# Nitrososphaera viennensis argB, Putative [A0A060HQX8]

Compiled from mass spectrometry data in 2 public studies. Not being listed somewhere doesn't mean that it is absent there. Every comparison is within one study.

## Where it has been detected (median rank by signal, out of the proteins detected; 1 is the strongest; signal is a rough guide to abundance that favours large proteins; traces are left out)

  cultured cells — rank 130 of 1100 (2 studies, 110 to 160)

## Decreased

  Nitrososphaera viennensis strain EN76 cultures | 0.1 mM vs 2 mM inorganic carbon, with catalase | 1.9× (n=9)
  Nitrososphaera viennensis strain EN76 cultures | 0 mM vs 0.25 mM inorganic carbon, with pyruvate | 1.9× (n=5)